== Caenorhabditis elegans CELE_M60.2, EndoU domain-containing protein ==

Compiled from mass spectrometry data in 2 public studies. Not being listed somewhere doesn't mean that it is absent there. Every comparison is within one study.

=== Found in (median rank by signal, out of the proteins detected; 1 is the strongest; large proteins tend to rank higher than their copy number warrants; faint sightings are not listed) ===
larva  #2100 of 3300 (1 study)

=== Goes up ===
L3 larvae (exiting dauer) vs dauer larvae — whole daf-2(e1370) mutant Caenorhabditis elegans larvae — quantified only in L3 larva (n=3)

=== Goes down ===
adult day 12 vs adult day 2, both control RNAi — whole adult Caenorhabditis elegans worms fed E. coli HT115 — 1.5-fold (n=5)